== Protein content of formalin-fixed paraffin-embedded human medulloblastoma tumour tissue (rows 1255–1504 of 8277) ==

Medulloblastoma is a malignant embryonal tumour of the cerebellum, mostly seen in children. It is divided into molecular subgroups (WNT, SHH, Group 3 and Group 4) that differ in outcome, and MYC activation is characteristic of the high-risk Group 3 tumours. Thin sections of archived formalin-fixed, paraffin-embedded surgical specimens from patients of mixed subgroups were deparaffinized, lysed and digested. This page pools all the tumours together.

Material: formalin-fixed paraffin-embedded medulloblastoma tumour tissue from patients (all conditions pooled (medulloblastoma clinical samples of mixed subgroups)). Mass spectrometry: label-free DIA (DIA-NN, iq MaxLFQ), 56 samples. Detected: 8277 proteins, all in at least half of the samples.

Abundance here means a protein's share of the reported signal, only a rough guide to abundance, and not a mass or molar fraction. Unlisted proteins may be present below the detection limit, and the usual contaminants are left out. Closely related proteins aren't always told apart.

DBIRD complex subunit ZNF326 (ZNF326) [Q5BKZ1]: 0.013%; Phytanoyl-CoA hydroxylase-interacting protein-like (PHYHIPL) [Q96FC7]: 0.013%; Nuclear cap-binding protein subunit 1 (NCBP1) [Q09161]: 0.013%; Aspartate--tRNA ligase, mitochondrial (DARS2) [Q6PI48]: 0.013%; CYFIP-related Rac1 interactor B (CYRIB) [Q9NUQ9]: 0.013%; BolA-like protein 2 (BOLA2) [Q9H3K6]: 0.013%; Trafficking protein particle complex subunit 1 (TRAPPC1) [Q9Y5R8]: 0.013%; EH domain-containing protein 1 (EHD1) [Q9H4M9]: 0.013%; Serine/threonine-protein phosphatase 2A activator (PTPA) [Q15257]: 0.013%; Protein Niban 2 (NIBAN2) [Q96TA1]: 0.013%; Endoplasmic reticulum resident protein 29 (ERP29) [P30040]: 0.013%; Golgi apparatus protein 1 (GLG1) [Q92896]: 0.013%; G-protein-signaling modulator 1 (GPSM1) [Q86YR5]: 0.013%; NADH dehydrogenase [ubiquinone] 1 beta subcomplex subunit 4 (NDUFB4) [O95168]: 0.013%; Protein scribble homolog (SCRIB) [Q14160]: 0.013%.
Perilipin-3 (PLIN3) [O60664]: 0.013%; Glutathione S-transferase Mu 2 (GSTM2) [P28161]: 0.013%; Transcription elongation factor SPT5 (SUPT5H) [O00267]: 0.013%; Proto-oncogene tyrosine-protein kinase Src (SRC) [P12931]: 0.013%; Ubiquitin carboxyl-terminal hydrolase 9X (USP9X) [Q93008]: 0.013%; CB1 cannabinoid receptor-interacting protein 1 (CNRIP1) [Q96F85]: 0.013%; Scaffold attachment factor B2 (SAFB2) [Q14151]: 0.013%; Inter-alpha-trypsin inhibitor heavy chain H2 (ITIH2) [P19823]: 0.013%; Signal transducer and activator of transcription 3 (STAT3) [P40763]: 0.013%; ATP-dependent DNA helicase Q1 (RECQL) [P46063]: 0.013%; ARF GTPase-activating protein GIT1 (GIT1) [Q9Y2X7]: 0.013%; Proteasome activator complex subunit 1 (PSME1) [Q06323]: 0.013%; Pyridoxal kinase (PDXK) [O00764]: 0.013%; Chromobox protein homolog 5 (CBX5) [P45973]: 0.013%; Neurolysin, mitochondrial (NLN) [Q9BYT8]: 0.013%.
Serine/threonine-protein phosphatase 2A 56 kDa regulatory subunit delta isoform (PPP2R5D) [Q14738]: 0.013%; Nuclear pore complex protein Nup107 (NUP107) [P57740]: 0.013%; Selenide, water dikinase 1 (SEPHS1) [P49903]: 0.013%; Proteasome subunit alpha type-6 (PSMA6) [P60900]: 0.013%; Mitochondrial import inner membrane translocase subunit Tim13 (TIMM13) [Q9Y5L4]: 0.013%; Coatomer subunit beta (COPB1) [P53618]: 0.013%; Dynamin-1 (DNM1) [Q05193]: 0.013%; Prothrombin (F2) [P00734]: 0.013%; RNA cytosine C(5)-methyltransferase NSUN2 (NSUN2) [Q08J23]: 0.013%; Lethal(2) giant larvae protein homolog 1 (LLGL1) [Q15334]: 0.013%; U1 small nuclear ribonucleoprotein A (SNRPA) [P09012]: 0.013%; Actin-like protein 6A (ACTL6A) [O96019]: 0.013%; NADH dehydrogenase [ubiquinone] 1 beta subcomplex subunit 10 (NDUFB10) [O96000]: 0.013%; Constitutive coactivator of PPAR-gamma-like protein 2 (FAM120C) [Q9NX05]: 0.013%; Succinate dehydrogenase [ubiquinone] iron-sulfur subunit, mitochondrial (SDHB) [P21912]: 0.013%.
Phosphofurin acidic cluster sorting protein 1 (PACS1) [Q6VY07]: 0.013%; Complement C1q subcomponent subunit C (C1QC) [P02747]: 0.013%; Oxysterol-binding protein 1 (OSBP) [P22059]: 0.013%; Ubiquitin-conjugating enzyme E2 K (UBE2K) [P61086]: 0.013%; PHD finger-like domain-containing protein 5A (PHF5A) [Q7RTV0]: 0.013%; Lambda-crystallin homolog (CRYL1) [Q9Y2S2]: 0.013%; Carbonyl reductase [NADPH] 1 (CBR1) [P16152]: 0.013%; Transcriptional repressor CTCF (CTCF) [P49711]: 0.013%; Reticulon-4 (RTN4) [Q9NQC3]: 0.013%; Gamma-adducin (ADD3) [Q9UEY8]: 0.013%; SRA stem-loop-interacting RNA-binding protein, mitochondrial (SLIRP) [Q9GZT3]: 0.013%; CLIP-associating protein 1 (CLASP1) [Q7Z460]: 0.013%; 26S proteasome non-ATPase regulatory subunit 8 (PSMD8) [P48556]: 0.013%; Serine/threonine-protein phosphatase PP1-beta catalytic subunit (PPP1CB) [P62140]: 0.013%; RNA-binding Raly-like protein (RALYL) [Q86SE5]: 0.013%.
Immunoglobulin lambda variable 1-47 (IGLV1-47) [P01700]: 0.013%; Rap1 GTPase-GDP dissociation stimulator 1 (RAP1GDS1) [P52306]: 0.013%; Arf-GAP with GTPase, ANK repeat and PH domain-containing protein 3 (AGAP3) [Q96P47]: 0.013%; Alanyl-tRNA editing protein Aarsd1 (AARSD1) [Q9BTE6]: 0.013%; Superoxide dismutase [Cu-Zn] (SOD1) [P00441]: 0.013%; Calpain-2 catalytic subunit (CAPN2) [P17655]: 0.013%; Microtubule cross-linking factor 3 (MTCL3) [Q5TF21]: 0.013%; SWI/SNF complex subunit SMARCC2 (SMARCC2) [Q8TAQ2]: 0.013%; Putative RNA-binding protein 15B (RBM15B) [Q8NDT2]: 0.013%; 28 kDa heat- and acid-stable phosphoprotein (PDAP1) [Q13442]: 0.013%; Astrocytic phosphoprotein PEA-15 (PEA15) [Q15121]: 0.013%; Exosome complex exonuclease RRP44 (DIS3) [Q9Y2L1]: 0.013%; Voltage-dependent calcium channel subunit alpha-2/delta-2 (CACNA2D2) [Q9NY47]: 0.013%; Fibulin-5 (FBLN5) [Q9UBX5]: 0.013%; Succinate--CoA ligase [ADP-forming] subunit beta, mitochondrial (SUCLA2) [Q9P2R7]: 0.013%.
Vacuolar protein sorting-associated protein 26A (VPS26A) [O75436]: 0.013%; NADH dehydrogenase [ubiquinone] 1 alpha subcomplex subunit 9, mitochondrial (NDUFA9) [Q16795]: 0.013%; Methylcrotonoyl-CoA carboxylase beta chain, mitochondrial (MCCC2) [Q9HCC0]: 0.013%; Electrogenic aspartate/glutamate antiporter SLC25A12, mitochondrial (SLC25A12) [O75746]: 0.013%; Replication protein A 32 kDa subunit (RPA2) [P15927]: 0.013%; Serine/threonine-protein kinase PAK 2 (PAK2) [Q13177]: 0.013%; Heat shock 70 kDa protein 4L (HSPA4L) [O95757]: 0.013%; ADP-ribosylation factor 5 (ARF5) [P84085]: 0.013%; 1-phosphatidylinositol 4,5-bisphosphate phosphodiesterase gamma-1 (PLCG1) [P19174]: 0.013%; Cyclin-dependent kinase 5 (CDK5) [Q00535]: 0.013%; SERPINE1 mRNA-binding protein 1 (SERBP1) [Q8NC51]: 0.013%; Ubiquitin carboxyl-terminal hydrolase 14 (USP14) [P54578]: 0.013%; Chromatin target of PRMT1 protein (CHTOP) [Q9Y3Y2]: 0.012%; Torsin-1A-interacting protein 1 (TOR1AIP1) [Q5JTV8]: 0.012%; Cullin-5 (CUL5) [Q93034]: 0.012%.
SWI/SNF-related matrix-associated actin-dependent regulator of chromatin subfamily A member 4 (SMARCA4) [P51532]: 0.012%; Polyglutamine-binding protein 1 (PQBP1) [O60828]: 0.012%; Nuclear factor 1 X-type (NFIX) [Q14938]: 0.012%; Charged multivesicular body protein 1a (CHMP1A) [Q9HD42]: 0.012%; Nicotinate phosphoribosyltransferase (NAPRT) [Q6XQN6]: 0.012%; Nuclear factor 1 A-type (NFIA) [Q12857]: 0.012%; Pre-mRNA 3'-end-processing factor FIP1 (FIP1L1) [Q6UN15]: 0.012%; Histidine--tRNA ligase, cytoplasmic (HARS1) [P12081]: 0.012%; CUGBP Elav-like family member 2 (CELF2) [O95319]: 0.012%; ATP-binding cassette sub-family F member 1 (ABCF1) [Q8NE71]: 0.012%; Uridine 5'-monophosphate synthase (UMPS) [P11172]: 0.012%; Heat shock protein 105 kDa (HSPH1) [Q92598]: 0.012%; Syntaxin-12 (STX12) [Q86Y82]: 0.012%; Ras-related protein Rap-1A (RAP1A) [P62834]: 0.012%; Lysosome membrane protein 2 (SCARB2) [Q14108]: 0.012%.
Glutathione S-transferase Mu 3 (GSTM3) [P21266]: 0.012%; Delta-aminolevulinic acid dehydratase (ALAD) [P13716]: 0.012%; Ubiquitin carboxyl-terminal hydrolase 10 (USP10) [Q14694]: 0.012%; 4-aminobutyrate aminotransferase, mitochondrial (ABAT) [P80404]: 0.012%; Pogo transposable element with ZNF domain (POGZ) [Q7Z3K3]: 0.012%; Synemin (SYNM) [O15061]: 0.012%; OCIA domain-containing protein 1 (OCIAD1) [Q9NX40]: 0.012%; Eukaryotic translation initiation factor 3 subunit I (EIF3I) [Q13347]: 0.012%; Ataxin-10 (ATXN10) [Q9UBB4]: 0.012%; Transcriptional repressor p66-beta (GATAD2B) [Q8WXI9]: 0.012%; Nucleoside diphosphate kinase 3 (NME3) [Q13232]: 0.012%; SUMO-activating enzyme subunit 1 (SAE1) [Q9UBE0]: 0.012%; Nuclear pore complex protein Nup205 (NUP205) [Q92621]: 0.012%; Spindlin-1 (SPIN1) [Q9Y657]: 0.012%; Retinol dehydrogenase 11 (RDH11) [Q8TC12]: 0.012%.
Toll-interacting protein (TOLLIP) [Q9H0E2]: 0.012%; TIP41-like protein (TIPRL) [O75663]: 0.012%; Electron transfer flavoprotein subunit beta (ETFB) [P38117]: 0.012%; Glutamate--cysteine ligase catalytic subunit (GCLC) [P48506]: 0.012%; Cleavage stimulation factor subunit 2 (CSTF2) [P33240]: 0.012%; Translation initiation factor eIF2B subunit epsilon (EIF2B5) [Q13144]: 0.012%; Cytochrome b-c1 complex subunit Rieske, mitochondrial (UQCRFS1) [P47985]: 0.012%; Structural maintenance of chromosomes flexible hinge domain-containing protein 1 (SMCHD1) [A6NHR9]: 0.012%; Methionine--tRNA ligase, cytoplasmic (MARS1) [P56192]: 0.012%; Microtubule-associated protein RP/EB family member 1 (MAPRE1) [Q15691]: 0.012%; Selenoprotein H (SELENOH) [Q8IZQ5]: 0.012%; Proteasome subunit beta type-7 (PSMB7) [Q99436]: 0.012%; Elongator complex protein 3 (ELP3) [Q9H9T3]: 0.012%; Synaptojanin-1 (SYNJ1) [O43426]: 0.012%; Large ribosomal subunit protein eL43 (RPL37A) [P61513]: 0.012%.
Spermine synthase (SMS) [P52788]: 0.012%; Ragulator complex protein LAMTOR1 (LAMTOR1) [Q6IAA8]: 0.012%; Guanine nucleotide-binding protein G(i) subunit alpha-1 (GNAI1) [P63096]: 0.012%; Retinal rod rhodopsin-sensitive cGMP 3',5'-cyclic phosphodiesterase subunit delta (PDE6D) [O43924]: 0.012%; Protein SGT1 homolog (SUGT1) [Q9Y2Z0]: 0.012%; Mitogen-activated protein kinase kinase kinase kinase 4 (MAP4K4) [O95819]: 0.012%; Serine/arginine-rich splicing factor 5 (SRSF5) [Q13243]: 0.012%; NADH dehydrogenase [ubiquinone] 1 alpha subcomplex subunit 10, mitochondrial (NDUFA10) [O95299]: 0.012%; Peptidyl-prolyl cis-trans isomerase H (PPIH) [O43447]: 0.012%; 5'-nucleotidase domain-containing protein 2 (NT5DC2) [Q9H857]: 0.012%; Alpha-2-HS-glycoprotein (AHSG) [P02765]: 0.012%; Mitogen-activated protein kinase 3 (MAPK3) [P27361]: 0.012%; Clathrin light chain A (CLTA) [P09496]: 0.012%; Coiled-coil domain-containing protein 124 (CCDC124) [Q96CT7]: 0.012%; ADP-ribosylation factor-like protein 3 (ARL3) [P36405]: 0.012%.
Protein flightless-1 homolog (FLII) [Q13045]: 0.012%; Ras-related protein Rab-1A (RAB1A) [P62820]: 0.012%; Immunoglobulin kappa variable 4-1 (IGKV4-1) [P06312]: 0.012%; Double-strand break repair protein MRE11 (MRE11) [P49959]: 0.012%; Eukaryotic translation initiation factor 3 subunit G (EIF3G) [O75821]: 0.012%; E3 SUMO-protein ligase RanBP2 (RANBP2) [P49792]: 0.012%; Heterogeneous nuclear ribonucleoprotein L-like (HNRNPLL) [Q8WVV9]: 0.012%; Versican core protein (VCAN) [P13611]: 0.012%; Putative protein-lysine deacylase ABHD14B (ABHD14B) [Q96IU4]: 0.012%; Acylphosphatase-2 (ACYP2) [P14621]: 0.012%; YTH domain-containing protein 1 (YTHDC1) [Q96MU7]: 0.012%; DNA (cytosine-5)-methyltransferase 1 (DNMT1) [P26358]: 0.012%; SUN domain-containing protein 2 (SUN2) [Q9UH99]: 0.012%; Neuronal membrane glycoprotein M6-a (GPM6A) [P51674]: 0.012%; 5'-3' exonuclease PLD3 (PLD3) [Q8IV08]: 0.012%.
Grancalcin (GCA) [P28676]: 0.012%; Rabankyrin-5 (ANKFY1) [Q9P2R3]: 0.012%; AMP deaminase 2 (AMPD2) [Q01433]: 0.012%; Tubulin-specific chaperone C (TBCC) [Q15814]: 0.012%; NEDD8-activating enzyme E1 catalytic subunit (UBA3) [Q8TBC4]: 0.012%; RNA-binding protein FXR1 (FXR1) [P51114]: 0.012%; ATP synthase peripheral stalk subunit F6, mitochondrial (ATP5PF) [P18859]: 0.012%; Eukaryotic translation initiation factor 3 subunit D (EIF3D) [O15371]: 0.012%; Ubiquitin-protein ligase E3A (UBE3A) [Q05086]: 0.012%; Vasodilator-stimulated phosphoprotein (VASP) [P50552]: 0.012%; MICOS complex subunit MIC19 (CHCHD3) [Q9NX63]: 0.012%; Signal recognition particle subunit SRP68 (SRP68) [Q9UHB9]: 0.012%; 3-hydroxyisobutyryl-CoA hydrolase, mitochondrial (HIBCH) [Q6NVY1]: 0.012%; Vacuolar protein sorting-associated protein 26B (VPS26B) [Q4G0F5]: 0.012%; ATP synthase F(0) complex subunit f, mitochondrial (ATP5MF) [P56134]: 0.012%.
Myeloperoxidase (MPO) [P05164]: 0.012%; mRNA export factor RAE1 (RAE1) [P78406]: 0.012%; DnaJ homolog subfamily A member 1 (DNAJA1) [P31689]: 0.012%; Transportin-2 (TNPO2) [O14787]: 0.012%; Netrin receptor DCC (DCC) [P43146]: 0.012%; Ras-related protein Rab-8A (RAB8A) [P61006]: 0.012%; Band 4.1-like protein 2 (EPB41L2) [O43491]: 0.012%; Endophilin-B2 (SH3GLB2) [Q9NR46]: 0.012%; 3'(2'),5'-bisphosphate nucleotidase 1 (BPNT1) [O95861]: 0.012%; Protein canopy homolog 2 (CNPY2) [Q9Y2B0]: 0.011%; ATPase family AAA domain-containing protein 3B (ATAD3B/ATAD3A) [Q5T9A4]: 0.011%; U8 snoRNA-decapping enzyme (NUDT16) [Q96DE0]: 0.011%; Phosphopentomutase (PGM2) [Q96G03]: 0.011%; 14-3-3 protein beta/alpha (YWHAB) [P31946]: 0.011%; Serine/arginine-rich splicing factor 6 (SRSF6) [Q13247]: 0.011%.
Fermitin family homolog 3 (FERMT3) [Q86UX7]: 0.011%; Rab3 GTPase-activating protein non-catalytic subunit (RAB3GAP2) [Q9H2M9]: 0.011%; Farnesyl pyrophosphate synthase (FDPS) [P14324]: 0.011%; Beta-glucuronidase (GUSB) [P08236]: 0.011%; RNA 2'-O-methyltransferase FBLL1 (FBLL1) [A6NHQ2]: 0.011%; Translin-associated protein X (TSNAX) [Q99598]: 0.011%; Synaptobrevin homolog YKT6 (YKT6) [O15498]: 0.011%; NADH dehydrogenase [ubiquinone] flavoprotein 2, mitochondrial (NDUFV2) [P19404]: 0.011%; Paralemmin-1 (PALM) [O75781]: 0.011%; UDP-N-acetylglucosamine--peptide N-acetylglucosaminyltransferase 110 kDa subunit (OGT) [O15294]: 0.011%; Peroxiredoxin-like 2A (PRXL2A) [Q9BRX8]: 0.011%; Nuclear pore complex protein Nup160 (NUP160) [Q12769]: 0.011%; CUGBP Elav-like family member 3 (CELF3) [Q5SZQ8]: 0.011%; Intersectin-1 (ITSN1) [Q15811]: 0.011%; Leucine-rich repeat-containing protein 40 (LRRC40) [Q9H9A6]: 0.011%.
NADH dehydrogenase [ubiquinone] 1 alpha subcomplex subunit 2 (NDUFA2) [O43678]: 0.011%; Nuclear pore complex protein Nup155 (NUP155) [O75694]: 0.011%; Cytoplasmic FMR1-interacting protein 1 (CYFIP1) [Q7L576]: 0.011%; Fructose-2,6-bisphosphatase TIGAR (TIGAR) [Q9NQ88]: 0.011%; Protein S100-A9 (S100A9) [P06702]: 0.011%; DnaJ homolog subfamily C member 11 (DNAJC11) [Q9NVH1]: 0.011%; Laminin subunit alpha-4 (LAMA4) [Q16363]: 0.011%; Sorting nexin-12 (SNX12) [Q9UMY4]: 0.011%; Peptidyl-prolyl cis-trans isomerase FKBP1A (FKBP1A) [P62942]: 0.011%; PDZ and LIM domain protein 1 (PDLIM1) [O00151]: 0.011%; Zinc finger protein 638 (ZNF638) [Q14966]: 0.011%; Ran-binding protein 3 (RANBP3) [Q9H6Z4]: 0.011%; NHL repeat-containing protein 2 (NHLRC2) [Q8NBF2]: 0.011%; Procollagen galactosyltransferase 1 (COLGALT1) [Q8NBJ5]: 0.011%; Glycogenin-1 (GYG1) [P46976]: 0.011%.
Small ribosomal subunit protein eS24 (RPS24) [P62847]: 0.011%; DDB1- and CUL4-associated factor 7 (DCAF7) [P61962]: 0.011%; Nuclear pore complex protein Nup133 (NUP133) [Q8WUM0]: 0.011%; Alpha-ketoglutarate-dependent dioxygenase FTO (FTO) [Q9C0B1]: 0.011%; Cleavage stimulation factor subunit 1 (CSTF1) [Q05048]: 0.011%; Protein transport protein Sec16A (SEC16A) [O15027]: 0.011%; U2 small nuclear ribonucleoprotein B'' (SNRPB2) [P08579]: 0.011%; La-related protein 1 (LARP1) [Q6PKG0]: 0.011%; Exocyst complex component 7 (EXOC7) [Q9UPT5]: 0.011%; Phosphoserine phosphatase (PSPH) [P78330]: 0.011%; Serine hydrolase RBBP9 (RBBP9) [O75884]: 0.011%; Xaa-Pro aminopeptidase 1 (XPNPEP1) [Q9NQW7]: 0.011%; Radixin (RDX) [P35241]: 0.011%; Guanine nucleotide-binding protein G(i) subunit alpha-2 (GNAI2) [P04899]: 0.011%; Endoplasmic reticulum resident protein 44 (ERP44) [Q9BS26]: 0.011%.
26S proteasome non-ATPase regulatory subunit 4 (PSMD4) [P55036]: 0.011%; Proteasome adapter and scaffold protein ECM29 (ECPAS) [Q5VYK3]: 0.011%; Isoleucine--tRNA ligase, mitochondrial (IARS2) [Q9NSE4]: 0.011%; Protein FAM171A2 (FAM171A2) [A8MVW0]: 0.011%; Nuclear pore complex protein Nup98-Nup96 (NUP98) [P52948]: 0.011%; Heme-binding protein 2 (HEBP2) [Q9Y5Z4]: 0.011%; WD repeat-containing protein 18 (WDR18) [Q9BV38]: 0.011%; Transmembrane protein 11, mitochondrial (TMEM11) [P17152]: 0.011%; Tyrosine--tRNA ligase, cytoplasmic (YARS1) [P54577]: 0.011%; 5'-deoxynucleotidase HDDC2 (HDDC2) [Q7Z4H3]: 0.011%.